# XPO7 Exportin 7 in Macaca fascicularis

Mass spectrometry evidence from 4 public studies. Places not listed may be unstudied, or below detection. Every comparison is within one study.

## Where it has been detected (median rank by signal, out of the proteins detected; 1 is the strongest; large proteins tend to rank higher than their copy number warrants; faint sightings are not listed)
- sperm: #340 of 1500 (1 study)
- cerebral cortex: #1000 of 5300 (1 study)
- spinal cord: #1400 of 5200 (1 study)
- liver: #2600 of 4300 (1 study)

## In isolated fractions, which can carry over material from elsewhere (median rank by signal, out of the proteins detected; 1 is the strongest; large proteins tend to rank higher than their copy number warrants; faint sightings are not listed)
- cerebral cortex, synaptosomes: #2400 of 7900 (1 study)